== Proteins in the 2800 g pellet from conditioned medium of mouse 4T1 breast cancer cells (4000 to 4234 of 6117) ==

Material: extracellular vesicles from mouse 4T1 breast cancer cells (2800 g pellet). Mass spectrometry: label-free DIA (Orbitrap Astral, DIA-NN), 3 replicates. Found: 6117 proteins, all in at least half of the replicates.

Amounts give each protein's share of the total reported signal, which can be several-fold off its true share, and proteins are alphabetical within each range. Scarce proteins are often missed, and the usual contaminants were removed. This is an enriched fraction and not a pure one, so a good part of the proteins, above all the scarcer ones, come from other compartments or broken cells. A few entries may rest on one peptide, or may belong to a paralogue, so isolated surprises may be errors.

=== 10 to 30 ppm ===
Aasdhppt (L-aminoadipate-semialdehyde dehydrogenase-phosphopantetheinyl transferase) [Q9CQF6]: annotated in: cytoplasm and cytosol; Abca7 (ATP-binding cassette sub-family A member 7) [Q91V24]: annotated in: cell membrane and Golgi; Abcf2 (ATP-binding cassette sub-family F member 2) [Q99LE6]; Acin1 (Apoptotic chromatin condensation inducer in the nucleus) [Q9JIX8]: annotated in: nucleus and nucleoplasm; Adamts1 (A disintegrin and metalloproteinase with thrombospondin motifs 1) [P97857]: annotated in: secreted and extracellular space; Agap3 (Arf-GAP with GTPase, ANK repeat and PH domain-containing protein 3) [Q8VHH5]: annotated in: cytoplasm; Aida (Axin interactor, dorsalization-associated protein) [Q8C4Q6]; Amfr (E3 ubiquitin-protein ligase AMFR) [Q9R049]: annotated in: endoplasmic reticulum; Ankle1 (Ankyrin repeat and LEM domain-containing protein 1) [A8VU90]: annotated in: cytoplasm and nucleus; Ap4e1 (AP-4 complex subunit epsilon-1) [Q80V94]: annotated in: Golgi; Arf2 (ADP-ribosylation factor 2) [Q8BSL7]: annotated in: Golgi; Arfrp1 (ADP-ribosylation factor-related protein 1) [Q8BXL7]: annotated in: Golgi; Arhgap26 (Rho GTPase-activating protein 26) [Q6ZQ82]: annotated in: cell junction and focal adhesion; Ash2l (Set1/Ash2 histone methyltransferase complex subunit ASH2) [Q91X20]: annotated in: nucleus; Asrgl1 (Isoaspartyl peptidase/L-asparaginase) [Q8C0M9]: annotated in: cytoplasm; Atg2a (Autophagy-related protein 2 homolog A) [Q6P4T0]: annotated in: preautophagosomal structure membrane and lipid droplet; Atg7 (Ubiquitin-like modifier-activating enzyme ATG7) [Q9D906]: annotated in: cytoplasm and preautophagosomal structure; Atp5f1e (ATP synthase F(1) complex subunit epsilon, mitochondrial) [P56382]: annotated in: mitochondrion; Atp8b1 (Phospholipid-transporting ATPase IC) [Q148W0]: annotated in: cell membrane and apical cell membrane; Atxn2 (Ataxin-2) [O70305]: annotated in: cytoplasm; Atxn2l (Ataxin-2-like protein) [Q7TQH0]: annotated in: membrane and cytoplasm; B9d1 (B9 domain-containing protein 1) [Q9R1S0]: annotated in: cytoplasm and cytoskeleton; Borcs5 (BLOC-1-related complex subunit 5) [Q9D920]: annotated in: lysosome.
Ccar1 (Cell division cycle and apoptosis regulator protein 1) [Q8CH18]: annotated in: cytoplasm and perinuclear region; Cdc40 (Pre-mRNA-processing factor 17) [Q9DC48]: annotated in: nucleus; Cdk11b (Cyclin-dependent kinase 11B) [P24788]; Chchd2 (Coiled-coil-helix-coiled-coil-helix domain-containing protein 2) [Q9D1L0]: annotated in: nucleus and mitochondrion; Cmpk2 (UMP-CMP kinase 2, mitochondrial) [Q3U5Q7]: annotated in: mitochondrion; Cog3 (Conserved oligomeric Golgi complex subunit 3) [Q8CI04]: annotated in: Golgi; Coro7 (Coronin-7) [Q9D2V7]: annotated in: Golgi and cytoplasmic vesicle; Cpsf2 (Cleavage and polyadenylation specificity factor subunit 2) [O35218]: annotated in: nucleus; Cstf1 (Cleavage stimulation factor subunit 1) [Q99LC2]: annotated in: nucleus; Cysrt1 (Cysteine-rich tail protein 1) [Q9D1E4]: annotated in: cornified envelope; Dab2ip (Disabled homolog 2-interacting protein) [Q3UHC7]: annotated in: cytoplasm and cell membrane; Dbn1 (Drebrin) [Q9QXS6]: annotated in: cytoplasm and cell projection; Dcaf5 (DDB1- and CUL4-associated factor 5) [Q80T85]; Dhps (Deoxyhypusine synthase) [Q3TXU5]; Dhrsx (Polyprenol dehydrogenase) [Q8VBZ0]: annotated in: lipid droplet and secreted; Dipk1b (Divergent protein kinase domain 1B) [Q99ML4]: annotated in: endoplasmic reticulum; Dlg3 (Disks large homolog 3) [P70175]; Dolk (Dolichol kinase) [Q8R2Y3]: annotated in: endoplasmic reticulum; Dsg3 (Desmoglein-3) [O35902]: annotated in: cell membrane and cell junction; Dtymk (Thymidylate kinase) [P97930]; Ehbp1l1 (EH domain-binding protein 1-like protein 1) [Q99MS7]: annotated in: endosome and recycling endosome; Ehd3 (EH domain-containing protein 3) [Q9QXY6]: annotated in: recycling endosome membrane and cell membrane; Elmo2 (Engulfment and cell motility protein 2) [Q8BHL5]: annotated in: cytoplasm and cytosol.
Elp6 (Elongator complex protein 6) [Q8BK75]: annotated in: cytoplasm and nucleus; Emg1 (Ribosomal RNA small subunit methyltransferase NEP1) [O35130]: annotated in: nucleus and nucleolus; Eml1 (Echinoderm microtubule-associated protein-like 1) [Q05BC3]: annotated in: cytoplasm and perinuclear region; Entpd6 (Ectonucleoside triphosphate diphosphohydrolase 6) [Q3U0P5]: annotated in: Golgi and secreted; Epm2aip1 (EPM2A-interacting protein 1) [Q8VEH5]: annotated in: endoplasmic reticulum; Exoc6 (Exocyst complex component 6) [Q8R313]: annotated in: cytoplasm and perinuclear region; F2r (Proteinase-activated receptor 1) [P30558]: annotated in: cell membrane; F8a1 (40-kDa huntingtin-associated protein) [Q00558]: annotated in: cytoplasm and nucleus; Fam107b (Protein FAM107B) [Q3TGF2]; Fam43a (Protein FAM43A) [Q8BUP8]; Fars2 (Phenylalanine--tRNA ligase, mitochondrial) [Q99M01]: annotated in: mitochondrion; Fez2 (Fasciculation and elongation protein zeta-2) [Q6TYB5]; Fhl2 (Four and a half LIM domains protein 2) [O70433]: annotated in: cytoplasm and nucleus; Furin (Furin) [P23188]: annotated in: Golgi and cell membrane; Glyr1 (Cytokine-like nuclear factor N-PAC) [Q922P9]: annotated in: nucleus and chromosome; Gne (Bifunctional UDP-N-acetylglucosamine 2-epimerase/N-acetylmannosamine kinase) [Q91WG8]: annotated in: cytoplasm and cytosol; Gxylt1 (Glucoside xylosyltransferase 1) [Q3UHH8]: annotated in: membrane; Hapln1 (Hyaluronan and proteoglycan link protein 1) [Q9QUP5]: annotated in: secreted and extracellular space; Heatr5b (HEAT repeat-containing protein 5B) [Q8C547]: annotated in: cytoplasm and perinuclear region; Hikeshi (Protein Hikeshi) [Q9DD02]: annotated in: cytoplasm and cytosol; Ifih1 (Interferon-induced helicase C domain-containing protein 1) [Q8R5F7]: annotated in: cytoplasm and nucleus; Inf2 (Inverted formin-2) [Q0GNC1]: annotated in: cytoplasm and perinuclear region; Ipo13 (Importin-13) [Q8K0C1]: annotated in: cytoplasm and nucleus.
Itga2b (Integrin alpha-IIb) [Q9QUM0]: annotated in: membrane; Jpt2 (Jupiter microtubule associated homolog 2) [Q6PGH2]: annotated in: cytoplasm and nucleus; Kcnn4 (Intermediate conductance calcium-activated potassium channel protein 4) [O89109]: annotated in: cell membrane and cell projection; Kif1b (Kinesin-like protein KIF1B) [Q60575]: annotated in: cytoplasm and cytoskeleton; L3hypdh (Trans-L-3-hydroxyproline dehydratase) [Q9CXA2]; Lancl2 (LanC-like protein 2) [Q9JJK2]: annotated in: nucleus and cytoplasm; Lrch3 (DISP complex protein LRCH3) [Q8BVU0]: annotated in: cytoplasm; Mab21l4 (Protein mab-21-like 4) [Q8CEZ4]; Map2k3 (Dual specificity mitogen-activated protein kinase kinase 3) [O09110]; Map2k4 (Dual specificity mitogen-activated protein kinase kinase 4) [P47809]: annotated in: cytoplasm and nucleus; Mbnl2 (Muscleblind-like protein 2) [Q8C181]: annotated in: nucleus and cytoplasm; Med1 (Mediator of RNA polymerase II transcription subunit 1) [Q925J9]: annotated in: nucleus; Megf8 (Multiple epidermal growth factor-like domains protein 8) [P60882]: annotated in: membrane; Mrpl42 (Large ribosomal subunit protein mL42) [Q9CPV3]: annotated in: mitochondrion; Mrpl9 (Large ribosomal subunit protein bL9m) [Q99N94]: annotated in: mitochondrion; Mtmr12 (Myotubularin-related protein 12) [Q80TA6]: annotated in: cytoplasm and sarcoplasmic reticulum; Mtss1 (Protein MTSS 1) [Q8R1S4]: annotated in: cytoplasm and cytoskeleton; Nars2 (Asparaginyl-tRNA synthetase) [Q8BGV0]: annotated in: mitochondrion; Nck1 (SH2/SH3 adapter protein Nck1) [Q99M51]: annotated in: cytoplasm and endoplasmic reticulum; Ndfip1 (NEDD4 family-interacting protein 1) [Q8R0W6]: annotated in: endosome membrane and Golgi; Nelfb (Negative elongation factor B) [Q8C4Y3]: annotated in: nucleus; Neu1 (Sialidase-1) [O35657]: annotated in: lysosome and cell membrane; Nol9 (Polynucleotide 5'-hydroxyl-kinase NOL9) [Q3TZX8]: annotated in: nucleus and nucleolus.
Nop10 (H/ACA ribonucleoprotein complex subunit 3) [Q9CQS2]: annotated in: nucleus and nucleolus; Nsun2 (RNA cytosine C(5)-methyltransferase NSUN2) [Q1HFZ0]: annotated in: nucleus and nucleolus; Ntaq1 (Protein N-terminal glutamine amidohydrolase) [Q80WB5]: annotated in: cytoplasm and cytosol; Nudt19 (Acyl-coenzyme A diphosphatase NUDT19) [P11930]: annotated in: peroxisome; Nup188 (Nucleoporin NUP188) [Q6ZQH8]: annotated in: nucleus and nuclear pore complex; Nup98 (Nuclear pore complex protein Nup98-Nup96) [Q6PFD9]: annotated in: nucleus and nuclear pore complex; Osbpl3 (Oxysterol-binding protein-related protein 3) [Q9DBS9]: annotated in: endoplasmic reticulum and cytoplasm; Pak1ip1 (p21-activated protein kinase-interacting protein 1) [Q9DCE5]: annotated in: nucleus and nucleolus; Papola (Poly(A) polymerase alpha) [Q61183]: annotated in: nucleus; Parg (Poly(ADP-ribose) glycohydrolase) [O88622]: annotated in: nucleus; Pcid2 (PCI domain-containing protein 2) [Q8BFV2]: annotated in: cytoplasm and nucleus; Pex11a (Peroxisomal membrane protein 11A) [Q9Z211]: annotated in: peroxisome; Pgap2 (Acyltransferase PGAP2) [Q3TQR0]: annotated in: Golgi; Phka1 (Phosphorylase b kinase regulatory subunit alpha, skeletal muscle isoform) [P18826]: annotated in: cell membrane; Pik3c2a (Phosphatidylinositol 4-phosphate 3-kinase C2 domain-containing subunit alpha) [Q61194]: annotated in: cell membrane and cytoplasmic vesicle; Pip4k2b (Phosphatidylinositol 5-phosphate 4-kinase type-2 beta) [Q80XI4]: annotated in: endoplasmic reticulum and cell membrane; Plaur (Urokinase plasminogen activator surface receptor) [P35456]: annotated in: cell membrane and secreted; Pml (Protein PML) [Q60953]: annotated in: nucleus and nucleoplasm; Polr1c (DNA-directed RNA polymerases I and III subunit RPAC1) [P52432]: annotated in: nucleus and cytoplasm; Prkci (Protein kinase C iota type) [Q62074]: annotated in: cytoplasm and membrane; Prkra (Interferon-inducible double-stranded RNA-dependent protein kinase activator A) [Q9WTX2]: annotated in: cytoplasm and perinuclear region; Ptpmt1 (Phosphatidylglycerophosphatase and protein-tyrosine phosphatase 1) [Q66GT5]: annotated in: mitochondrion; Ptpn1 (Tyrosine-protein phosphatase non-receptor type 1) [P35821]: annotated in: endoplasmic reticulum.
Q99KU6 (Bombesin receptor-activated protein C6orf89 homolog): annotated in: Golgi and cytoplasm; Rad50 (DNA repair protein RAD50) [P70388]: annotated in: nucleus and chromosome; Rbm22 (Pre-mRNA-splicing factor RBM22) [Q8BHS3]: annotated in: nucleus and cytoplasm; Rfc1 (Replication factor C subunit 1) [P35601]: annotated in: nucleus; Rgs12 (Regulator of G-protein signaling 12) [Q8CGE9]: annotated in: nucleus and cytoplasm; Rnf114 (E3 ubiquitin-protein ligase RNF114) [Q9ET26]: annotated in: cytoplasm and nucleus; Rnf126 (E3 ubiquitin-protein ligase RNF126) [Q91YL2]: annotated in: cytoplasm and nucleus; Rnf170 (E3 ubiquitin-protein ligase RNF170) [Q8CBG9]: annotated in: endoplasmic reticulum; Rptor (Regulatory-associated protein of mTOR) [Q8K4Q0]: annotated in: cytoplasm and lysosome; Rpusd4 (Pseudouridylate synthase RPUSD4, mitochondrial) [Q9CWX4]: annotated in: mitochondrion and nucleus; Rtf1 (RNA polymerase-associated protein RTF1 homolog) [A2AQ19]: annotated in: nucleus and nucleoplasm; Saal1 (Protein SAAL1) [Q9D2C2]: annotated in: nucleus; Saraf (Store-operated calcium entry-associated regulatory factor) [Q8R3Q0]: annotated in: endoplasmic reticulum; Scaf4 (SR-related and CTD-associated factor 4) [Q7TSH6]: annotated in: nucleus; Sdhaf2 (Succinate dehydrogenase assembly factor 2, mitochondrial) [Q8C6I2]: annotated in: mitochondrion; Setd7 (Histone-lysine N-methyltransferase SETD7) [Q8VHL1]: annotated in: nucleus and chromosome; Sh3bgrl3 (SH3 domain-binding glutamic acid-rich-like protein 3) [Q91VW3]: annotated in: cytoplasm and cytosol; Slc36a1 (Proton-coupled amino acid transporter 1) [Q8K4D3]: annotated in: cell membrane and apical cell membrane; Slc4a8 (Electroneutral sodium bicarbonate exchanger 1) [Q8JZR6]: annotated in: cell membrane and apical cell membrane; Snw1 (SNW domain-containing protein 1) [Q9CSN1]: annotated in: nucleus; Srd5a3 (Polyprenal reductase) [Q9WUP4]: annotated in: endoplasmic reticulum; Stat5b (Signal transducer and activator of transcription 5B) [P42232]: annotated in: cytoplasm and nucleus; Sumf1 (Formylglycine-generating enzyme) [Q8R0F3]: annotated in: endoplasmic reticulum.
Tamm41 (Phosphatidate cytidylyltransferase, mitochondrial) [Q3TUH1]: annotated in: mitochondrion; Tbc1d10b (TBC1 domain family member 10B) [Q8BHL3]: annotated in: cytoplasm; Tdrd3 (Tudor domain-containing protein 3) [Q91W18]: annotated in: cytoplasm and nucleus; Tia1 (Cytotoxic granule associated RNA binding protein TIA1) [P52912]: annotated in: nucleus and cytoplasm; Tm7sf2 (Delta(14)-sterol reductase TM7SF2) [Q71KT5]: annotated in: endoplasmic reticulum and microsome membrane; Tmem161a (Transmembrane protein 161A) [Q8VCA6]: annotated in: membrane; Tmtc4 (Protein O-mannosyl-transferase TMTC4) [Q8BG19]: annotated in: membrane and endoplasmic reticulum; Tnfaip3 (Tumor necrosis factor alpha-induced protein 3) [Q60769]: annotated in: cytoplasm and nucleus; Tnfrsf23 (Tumor necrosis factor receptor superfamily member 23) [Q9ER63]: annotated in: cell membrane; Tom1l2 (TOM1-like protein 2) [Q5SRX1]; Trappc2l (Trafficking protein particle complex subunit 2-like protein) [Q9JME7]: annotated in: cytoplasm and perinuclear region; Trim47 (E3 ubiquitin-protein ligase TRIM47) [Q8C0E3]: annotated in: cytoplasm and nucleus; Trmt2a (tRNA (uracil-5-)-methyltransferase homolog A) [Q8BNV1]: annotated in: cytoplasm and cytosol; Tsfm (Elongation factor Ts, mitochondrial) [Q9CZR8]: annotated in: mitochondrion; Ttc19 (Tetratricopeptide repeat protein 19, mitochondrial) [Q8CC21]: annotated in: mitochondrion; Ube2h (Ubiquitin-conjugating enzyme E2 H) [P62257]; Ubr1 (E3 ubiquitin-protein ligase UBR1) [O70481]: annotated in: cytoplasm and cytosol; Uri1 (Unconventional prefoldin RPB5 interactor) [Q3TLD5]: annotated in: nucleus and cytoplasm; Vps53 (Vacuolar protein sorting-associated protein 53 homolog) [Q8CCB4]: annotated in: Golgi and endosome membrane; Zbtb8os (Protein archease) [Q505B7]; Zc2hc1a (Zinc finger C2HC domain-containing protein 1A) [Q8BJH1]; Zdhhc18 (Palmitoyltransferase ZDHHC18) [Q5Y5T2]: annotated in: Golgi; Zfand1 (AN1-type zinc finger protein 1) [Q8BFR6]: annotated in: cytoplasm and stress granule.

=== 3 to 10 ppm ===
Abcc5 (ATP-binding cassette sub-family C member 5) [Q9R1X5]: annotated in: basolateral cell membrane and Golgi; Adcy6 (Adenylate cyclase type 6) [Q01341]: annotated in: cell membrane and cell projection; Als2 (Alsin) [Q920R0]; Apaf1 (Apoptotic protease-activating factor 1) [O88879]: annotated in: cytoplasm; Baiap2l1 (BAR/IMD domain-containing adapter protein 2-like 1) [Q9DBJ3]: annotated in: cytoplasm and cytoskeleton; Bcl10 (B-cell lymphoma/leukemia 10) [Q9Z0H7]: annotated in: cytoplasm and membrane raft; Bcl2l1 (Bcl-2-like protein 1) [Q64373]: annotated in: mitochondrion and nucleus; Bltp1 (Bridge-like lipid transfer protein family member 1) [A2AAE1]: annotated in: cell membrane and endoplasmic reticulum; Cc2d1a (Coiled-coil and C2 domain-containing protein 1A) [Q8K1A6]: annotated in: cytoplasm and nucleus.
Cc2d1b (Coiled-coil and C2 domain-containing protein 1B) [Q8BRN9]: annotated in: nucleus; Ccdc102a (Coiled-coil domain-containing protein 102A) [Q3TMW1]; Ccdc43 (Coiled-coil domain-containing protein 43) [Q9CR29]; Ccn1 (CCN family member 1) [P18406]: annotated in: secreted; Cdv3 (Protein CDV3) [Q4VAA2]: annotated in: cytoplasm; Creld2 (Protein disulfide isomerase Creld2) [Q9CYA0]: annotated in: endoplasmic reticulum; Cyp39a1 (24-hydroxycholesterol 7-alpha-hydroxylase) [Q9JKJ9]: annotated in: endoplasmic reticulum and microsome membrane; Ddah2 (Putative hydrolase DDAH2) [Q99LD8]: annotated in: cytoplasm and mitochondrion; Diablo (Diablo IAP-binding mitochondrial protein) [Q9JIQ3]: annotated in: mitochondrion and cytoplasm.
Dnajc9 (DnaJ homolog subfamily C member 9) [Q91WN1]: annotated in: nucleus and cytoplasm; Dyrk1a (Dual specificity tyrosine-phosphorylation-regulated kinase 1A) [Q61214]: annotated in: nucleus; Ero1b (ERO1-like protein beta) [Q8R2E9]: annotated in: endoplasmic reticulum; Fgfr2 (Fibroblast growth factor receptor 2) [P21803]: annotated in: cell membrane and Golgi; Ghdc (GH3 domain-containing protein) [Q99J23]: annotated in: endoplasmic reticulum and nucleus; Gnpnat1 (Glucosamine 6-phosphate N-acetyltransferase) [Q9JK38]: annotated in: Golgi and endosome membrane; Haus3 (HAUS augmin-like complex subunit 3) [Q8QZX2]: annotated in: cytoplasm and cytoskeleton; Hip1r (Huntingtin-interacting protein 1-related protein) [Q9JKY5]: annotated in: cytoplasm and perinuclear region; Igf2bp1 (Insulin-like growth factor 2 mRNA-binding protein 1) [O88477]: annotated in: nucleus and cytoplasm.
Igf2bp2 (Insulin-like growth factor 2 mRNA-binding protein 2) [Q5SF07]: annotated in: nucleus and cytoplasm; Ikbkb (Inhibitor of nuclear factor kappa-B kinase subunit beta) [O88351]: annotated in: cytoplasm and nucleus; Impdh1 (Inosine-5'-monophosphate dehydrogenase 1) [P50096]: annotated in: cytoplasm and nucleus; Kcnab2 (Voltage-gated potassium channel subunit beta-2) [P62482]: annotated in: cytoplasm and membrane; Kyat1 (Kynurenine--oxoglutarate transaminase 1) [Q8BTY1]: annotated in: cytoplasm and cytosol; Lactb (Serine beta-lactamase-like protein LACTB, mitochondrial) [Q9EP89]: annotated in: mitochondrion; Leprot (Leptin receptor gene-related protein) [O89013]: annotated in: Golgi and endosome membrane; Lgals9 (Galectin-9) [O08573]: annotated in: cytoplasm and nucleus; Lrrfip2 (Leucine-rich repeat flightless-interacting protein 2) [Q91WK0].
Maged1 (Melanoma-associated antigen D1) [Q9QYH6]: annotated in: nucleus and cytoplasm; Mapk12 (Mitogen-activated protein kinase 12) [O08911]: annotated in: cytoplasm and nucleus; Mms19 (MMS19 nucleotide excision repair protein homolog) [Q9D071]: annotated in: nucleus and cytoplasm; Mul1 (Mitochondrial ubiquitin ligase activator of NFKB 1) [Q8VCM5]: annotated in: mitochondrion and peroxisome; Nemp1 (Nuclear envelope integral membrane protein 1) [Q6ZQE4]: annotated in: nucleus; Nipa1 (Magnesium transporter NIPA1) [Q8BHK1]: annotated in: cell membrane and early endosome; Noa1 (Nitric oxide-associated protein 1) [Q9JJG9]: annotated in: mitochondrion; Noc3l (Nucleolar complex protein 3 homolog) [Q8VI84]: annotated in: nucleus and nucleolus; Nudcd3 (NudC domain-containing protein 3) [Q8R1N4].
Nup43 (Nucleoporin Nup43) [P59235]: annotated in: chromosome and centromere; Pafah2 (Platelet-activating factor acetylhydrolase 2, cytoplasmic) [Q8VDG7]: annotated in: cytoplasm and membrane; Palm (Paralemmin-1) [Q9Z0P4]: annotated in: cell membrane and cell projection; Peak1 (Inactive tyrosine-protein kinase PEAK1) [Q69Z38]: annotated in: cytoplasm and cytoskeleton; Pik3r1 (Phosphatidylinositol 3-kinase regulatory subunit alpha) [P26450]; Poldip3 (Polymerase delta-interacting protein 3) [Q8BG81]: annotated in: nucleus and cytoplasm; Ppm1g (Protein phosphatase 1G) [Q61074]: annotated in: nucleus and membrane; Prag1 (Inactive tyrosine-protein kinase PRAG1) [Q571I4]: annotated in: cytoplasm and nucleus; Ptpre (Receptor-type tyrosine-protein phosphatase epsilon) [P49446]: annotated in: cell membrane and cytoplasm.
Pxk (PX domain-containing protein kinase-like protein) [Q8BX57]: annotated in: cytoplasm and cell membrane; Rfc2 (Replication factor C subunit 2) [Q9WUK4]: annotated in: nucleus; Rfx3 (Transcription factor RFX3) [P48381]: annotated in: nucleus; Rictor (Rapamycin-insensitive companion of mTOR) [Q6QI06]: annotated in: cell membrane and endoplasmic reticulum; Rmdn1 (Regulator of microtubule dynamics protein 1) [Q9DCV4]: annotated in: cytoplasm and cytoskeleton; Rps6ka4 (Ribosomal protein S6 kinase alpha-4) [Q9Z2B9]: annotated in: nucleus; Rrp9 (U3 small nucleolar RNA-interacting protein 2) [Q91WM3]: annotated in: nucleus and nucleolus; Sec14l2 (SEC14-like protein 2) [Q99J08]: annotated in: cytoplasm and nucleus; Sin3a (Paired amphipathic helix protein Sin3a) [Q60520]: annotated in: nucleus and nucleolus.
Slc25a16 (Solute carrier family 25 member 16) [Q8C0K5]: annotated in: mitochondrion; Slc27a1 (Long-chain fatty acid transport protein 1) [Q60714]: annotated in: cell membrane and mitochondrion; Slc35a2 (UDP-galactose translocator) [Q9R0M8]: annotated in: Golgi; Slco4a1 (Solute carrier organic anion transporter family member 4A1) [Q8K078]: annotated in: cell membrane; Snx27 (Sorting nexin-27) [Q3UHD6]: annotated in: early endosome membrane and cytoplasm; Srgap3 (SLIT-ROBO Rho GTPase-activating protein 3) [Q812A2]; Ston1 (Stonin-1) [Q8CDJ8]: annotated in: cytoplasm and membrane; Tnfsf9 (Tumor necrosis factor ligand superfamily member 9) [P41274]: annotated in: membrane; Tspan15 (Tetraspanin-15) [F7BWT7]: annotated in: cell membrane and late endosome membrane.
Ube2r2 (Ubiquitin-conjugating enzyme E2 R2) [Q6ZWZ2]; Vps33b (Vacuolar protein sorting-associated protein 33B) [P59016]: annotated in: late endosome membrane and lysosome.